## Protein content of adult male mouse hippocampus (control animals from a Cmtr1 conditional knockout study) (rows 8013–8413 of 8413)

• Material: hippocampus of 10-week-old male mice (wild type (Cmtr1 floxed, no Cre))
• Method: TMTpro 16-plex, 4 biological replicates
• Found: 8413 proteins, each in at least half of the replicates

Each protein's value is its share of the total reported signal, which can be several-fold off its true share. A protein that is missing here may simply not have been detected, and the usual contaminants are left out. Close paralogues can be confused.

Jmjd6: 1.9 ppm; Dyrk1b: 1.9 ppm; Ppfibp1: 1.9 ppm; Klhl36: 1.9 ppm; Epm2a: 1.9 ppm; Kcnh2: 1.9 ppm; Nostrin: 1.9 ppm; Rilpl2: 1.9 ppm; Rnf216: 1.9 ppm; Lgals3: 1.9 ppm; Jmjd4: 1.9 ppm; Mrm3: 1.9 ppm.
Hbb-b2: 1.9 ppm; Yae1d1: 1.9 ppm; Cdan1: 1.9 ppm; Acss3: 1.9 ppm; Gstt2: 1.9 ppm; Cenpf: 1.9 ppm; Hs6st2: 1.9 ppm; Triobp: 1.9 ppm; Ankrd24: 1.9 ppm; Sstr4: 1.9 ppm; Mtrf1l: 1.9 ppm; Cpeb1: 1.9 ppm.
Dab2: 1.9 ppm; Mup22: 1.9 ppm; Stk10: 1.9 ppm; Pja2: 1.9 ppm; Ifitm10: 1.9 ppm; Plekhf2: 1.9 ppm; C1ql2: 1.8 ppm; Zbtb44: 1.8 ppm; Mrps11: 1.8 ppm; Ddx31: 1.8 ppm; Sgo2b: 1.8 ppm; Gm49337: 1.8 ppm.
Ciz1: 1.8 ppm; Fmo2: 1.8 ppm; Tpk1: 1.8 ppm; Pecr: 1.8 ppm; Cdh19: 1.8 ppm; Crem: 1.8 ppm; Col4a2: 1.8 ppm; Ints12: 1.8 ppm; Usp12: 1.8 ppm; F12: 1.8 ppm; Ptpn21: 1.8 ppm; Znf655: 1.8 ppm.
Mrgprf: 1.8 ppm; mt-Co3: 1.8 ppm; Phc3: 1.8 ppm; Plekha3: 1.8 ppm; Tdp2: 1.8 ppm; Snx11: 1.8 ppm; Arhgap25: 1.8 ppm; Slc35f3: 1.8 ppm; Celf5: 1.8 ppm; Q8BP99 (UPF0500 protein C1orf216 homolog): 1.8 ppm; Gbp5: 1.8 ppm; Col6a1: 1.8 ppm.
Katnip: 1.8 ppm; Znf668: 1.7 ppm; Pcdhb9: 1.7 ppm; Slco2b1: 1.7 ppm; Azi2: 1.7 ppm; Mapk15: 1.7 ppm; Slc17a5: 1.7 ppm; Rnase4: 1.7 ppm; Uhmk1: 1.7 ppm; Paat: 1.7 ppm; Uggt2: 1.7 ppm; Smad5: 1.7 ppm.
Snx24: 1.7 ppm; Epb41l5: 1.7 ppm; Fam133b: 1.7 ppm; Nars: 1.7 ppm; Eid2: 1.7 ppm; Itpr3: 1.7 ppm; Adcy4: 1.7 ppm; Mafg: 1.7 ppm; Lyrm7: 1.7 ppm; Rundc1: 1.7 ppm; Klhl7: 1.7 ppm; Alk: 1.7 ppm.
Hunk: 1.7 ppm; Actr6: 1.7 ppm; Fndc10: 1.7 ppm; Znf281: 1.7 ppm; Mrps18c: 1.7 ppm; Fzr1: 1.7 ppm; Hcn4: 1.7 ppm; Cfhr4: 1.7 ppm; Btrc: 1.7 ppm; Ankrd11: 1.7 ppm; Josd1: 1.6 ppm; Atf6b: 1.6 ppm.
Rcbtb1: 1.6 ppm; Nsmce4a: 1.6 ppm; Eml3: 1.6 ppm; Pias1: 1.6 ppm; Cbfb: 1.6 ppm; D8Ertd738e: 1.6 ppm; Cluap1: 1.6 ppm; Mtrfr: 1.6 ppm; Ttpa: 1.6 ppm; Taf7: 1.6 ppm; Mtfmt: 1.6 ppm; Ldb1: 1.6 ppm.
Med13l: 1.6 ppm; Snip1: 1.6 ppm; Kif17: 1.6 ppm; Lrrtm3: 1.6 ppm; Arpp19: 1.6 ppm; Aasdhppt: 1.6 ppm; Pola1: 1.6 ppm; Zftraf1: 1.6 ppm; Penk: 1.6 ppm; Retreg1: 1.6 ppm; Q8BGK9 (Uncharacterized protein C3orf18 homolog): 1.6 ppm; Chst10: 1.6 ppm.
Rnasel: 1.6 ppm; Tnks2: 1.6 ppm; Sp3: 1.6 ppm; Med21: 1.6 ppm; Daxx: 1.6 ppm; Gna14: 1.6 ppm; Hspbap1: 1.5 ppm; Orc3: 1.5 ppm; Epc1: 1.5 ppm; Cx3cr1: 1.5 ppm; Slc9a5: 1.5 ppm; Chst1: 1.5 ppm.
Adnp2: 1.5 ppm; Leng8: 1.5 ppm; Tap1: 1.5 ppm; Trnau1ap: 1.5 ppm; Fbxw7: 1.5 ppm; Cetn2: 1.5 ppm; Cbln2: 1.5 ppm; Nrde2: 1.5 ppm; Peg3: 1.5 ppm; Ddo: 1.5 ppm; Lratd1: 1.5 ppm; Q3TTL0 (Uncharacterized protein C3orf38 homolog): 1.5 ppm.
Tshz3: 1.5 ppm; Arhgap6: 1.5 ppm; Osmr: 1.5 ppm; Pcbd1: 1.5 ppm; Znf593: 1.5 ppm; Q9CPS8 (Small membrane A-kinase anchor protein): 1.5 ppm; Nsa2: 1.5 ppm; Entpd5: 1.5 ppm; Zkscan8: 1.5 ppm; Ten1: 1.5 ppm; Slc35b2: 1.5 ppm; Chd1l: 1.5 ppm.
Necab3: 1.5 ppm; Triap1: 1.5 ppm; Abhd2: 1.5 ppm; Tgfb2: 1.5 ppm; Lratd2: 1.5 ppm; Zdhhc13: 1.5 ppm; Pcdhga1: 1.5 ppm; Sdk1: 1.5 ppm; Mcoln1: 1.5 ppm; Slc12a7: 1.5 ppm; Zfp407: 1.5 ppm; Dalrd3: 1.5 ppm.
Arhgap22: 1.5 ppm; Paqr6: 1.5 ppm; Mbnl1: 1.5 ppm; Fra10ac1: 1.5 ppm; Cdk8: 1.5 ppm; Kif13a: 1.4 ppm; Gtf2ird2: 1.4 ppm; Rcor1: 1.4 ppm; Tesk1: 1.4 ppm; Tmem25: 1.4 ppm; Intu: 1.4 ppm; Crtc2: 1.4 ppm.
Otulinl: 1.4 ppm; Abtb2: 1.4 ppm; Tbl1x: 1.4 ppm; Lmf2: 1.4 ppm; Pdgfra: 1.4 ppm; Amer3: 1.4 ppm; Dcp1b: 1.4 ppm; Haus1: 1.4 ppm; Chic1: 1.4 ppm; Trpm7: 1.4 ppm; Pigo: 1.4 ppm; Cacng7: 1.4 ppm.
Fut11: 1.4 ppm; Mrpl57: 1.4 ppm; Dcdc2: 1.4 ppm; Pcdha4: 1.4 ppm; Plcxd2: 1.4 ppm; Mgat3: 1.4 ppm; Car12: 1.4 ppm; Fam102b: 1.3 ppm, seen in 3 of 4; Bod1: 1.3 ppm; Clasrp: 1.3 ppm; Mid1: 1.3 ppm; Kcnmb4: 1.3 ppm.
Nhlrc3: 1.3 ppm; Dpy19l1: 1.3 ppm; Fam3a: 1.3 ppm; Pcdhga6: 1.3 ppm; Snx33: 1.3 ppm; Tceal3: 1.3 ppm; Gm19935: 1.3 ppm; Mrpl53: 1.3 ppm; Ddx28: 1.3 ppm; Pycard: 1.3 ppm; Scg5: 1.3 ppm; Acvr1c: 1.3 ppm.
Clic5: 1.3 ppm; Sufu: 1.3 ppm; Eif2ak3: 1.3 ppm; Dnlz: 1.3 ppm; Sema3c: 1.3 ppm; Cdkn1b: 1.3 ppm; Slc35e1: 1.3 ppm; Znf182: 1.3 ppm; Rbm19: 1.3 ppm; Atr: 1.3 ppm; Ppan: 1.3 ppm; Fhod3: 1.3 ppm.
Ephb4: 1.3 ppm; Pex16: 1.3 ppm; Nudt17: 1.3 ppm; Utp14a: 1.3 ppm; Flrt1: 1.3 ppm; Ccdc12: 1.3 ppm; Sypl2: 1.3 ppm; Crlf3: 1.3 ppm; Gxylt1: 1.3 ppm; Gnptg: 1.2 ppm; Q8BZJ8 (Uncharacterized protein C8orf34 homolog): 1.2 ppm; Gm11214: 1.2 ppm.
Nktr: 1.2 ppm; Lsp1: 1.2 ppm; Tpst1: 1.2 ppm; Slc30a10: 1.2 ppm; Znrf2: 1.2 ppm; Fsaf1: 1.2 ppm; Klf12: 1.2 ppm; Plscr1: 1.2 ppm; Frat1: 1.2 ppm; Tjp3: 1.2 ppm; Ric1: 1.2 ppm; Rhobtb3: 1.2 ppm.
Adap2: 1.2 ppm; Trim41: 1.2 ppm; Cdyl: 1.2 ppm; Mbd1: 1.2 ppm; Gnl2: 1.2 ppm; U2af1l4: 1.2 ppm; Usp3: 1.2 ppm; Gfod2: 1.2 ppm; Dyrk2: 1.2 ppm; Iqce: 1.2 ppm; Snx8: 1.2 ppm; Stard4: 1.2 ppm.
Sntg1: 1.2 ppm; Kctd21: 1.2 ppm; Galnt18: 1.2 ppm; Gprc5c: 1.2 ppm; Slc30a5: 1.2 ppm; Mrm1: 1.2 ppm; Pcdhb14: 1.2 ppm; Sp2: 1.2 ppm; Arl6ip6: 1.2 ppm; Heatr5a: 1.2 ppm; Ccdc86: 1.2 ppm; Ezh1: 1.2 ppm.
Aga: 1.1 ppm; Armcx1: 1.1 ppm; Uxs1: 1.1 ppm; Mex3c: 1.1 ppm; Neurl4: 1.1 ppm; Polr2f: 1.1 ppm; Haus5: 1.1 ppm; Znf800: 1.1 ppm; Oaf: 1.1 ppm; Mapk4: 1.1 ppm; Pknox1: 1.1 ppm; Polr3e: 1.1 ppm.
Nbr1: 1.1 ppm; Rab36: 1.1 ppm; Llph: 1.1 ppm; Crtc3: 1.1 ppm; Prkcq: 1.1 ppm; Mapk12: 1.1 ppm; Usp21: 1.1 ppm; Lrrc58: 1.1 ppm; Nr2f2: 1.1 ppm; Zfp827: 1.1 ppm; Mrpl42: 1.1 ppm; Rfesd: 1.1 ppm.
Rbm12b1: 1.1 ppm; Cgref1: 1.1 ppm; Rlim: 1.1 ppm; Psmg4: 1.1 ppm; Metap1d: 1.1 ppm; Tmem38b: 1.1 ppm; Fhod1: 1.1 ppm; Fmn1: 1.1 ppm; Fzd3: 1.1 ppm; Phactr4: 1.1 ppm; Pcdhgc4: 1.1 ppm; Rgmb: 1.1 ppm.
Mrpl9: 1.1 ppm; Plekhf1: 1.1 ppm; Zfp521: 1 ppm; Anks3: 1 ppm; Tmem135: 1 ppm; Kif16b: 1 ppm; C8b: 1 ppm; Mup1: 1 ppm; Rpl7l1: 1 ppm; Macir: 1 ppm; Pcnx4: 1 ppm; Vps37c: 1 ppm.
Eif4a3l2: 1 ppm; Kcnn1: 1 ppm; Kcnj12: 1 ppm; Lmln: 1 ppm; Ucp3: 1 ppm; Ift57: 1 ppm; Mdc1: 1 ppm; Mnat1: 1 ppm; Nr2f6: 1 ppm; Pycr1: 1 ppm; Apba3: 1 ppm; Mindy2: 1 ppm.
Kcnc4: 1 ppm; Selenoh: 1 ppm; Kcnd1: 1 ppm; Lims2: 1 ppm; Tspan4: 0.99 ppm; Eaf1: 0.99 ppm; Ccnc: 0.99 ppm; Gas2: 0.98 ppm; Zcchc14: 0.98 ppm; Phlda3: 0.98 ppm; Cdk5rap2: 0.97 ppm; Slco1a4: 0.97 ppm.
Banp: 0.97 ppm; Tfb1m: 0.97 ppm; Apbb3: 0.97 ppm; Lyrm1: 0.96 ppm; Lrig1: 0.96 ppm; Ybx3: 0.96 ppm; Sap30bp: 0.96 ppm; Ss18l1: 0.95 ppm; Dph6: 0.95 ppm; Ddx10: 0.95 ppm; Mcts2: 0.95 ppm; Calhm2: 0.94 ppm.
Map3k3: 0.94 ppm; Taf10: 0.93 ppm; Plekhg1: 0.93 ppm; Ddx55: 0.93 ppm; Fbxo11: 0.93 ppm; Ddx49: 0.92 ppm; Med18: 0.92 ppm; Plod3: 0.92 ppm; Cyhr1: 0.92 ppm; Tmem165: 0.91 ppm; Nudt13: 0.91 ppm; Repin1: 0.91 ppm.
Blzf1: 0.91 ppm; Flcn: 0.91 ppm; Csnk1g2: 0.9 ppm; Klhdc8b: 0.9 ppm; Pklr: 0.89 ppm; Rangrf: 0.89 ppm; Sbk1: 0.89 ppm; Ly6c2: 0.89 ppm; Trim56: 0.88 ppm; Lrrc10b: 0.88 ppm; Snrpe: 0.87 ppm; Ap5s1: 0.86 ppm.
Mfsd3: 0.86 ppm; Pctp: 0.86 ppm; Zfp219: 0.84 ppm; Ccdc92b: 0.84 ppm; Tapbp: 0.83 ppm; Bmpr1a: 0.82 ppm; Sft2d3: 0.82 ppm; Baiap3: 0.81 ppm; Ssr3: 0.8 ppm; Gpsm2: 0.8 ppm; Aldh1a3: 0.8 ppm; Rrp7a: 0.78 ppm.
Ercc5: 0.78 ppm; Rab37: 0.77 ppm; Kiaa2013: 0.77 ppm; Zfp933: 0.73 ppm; Nrg2: 0.73 ppm.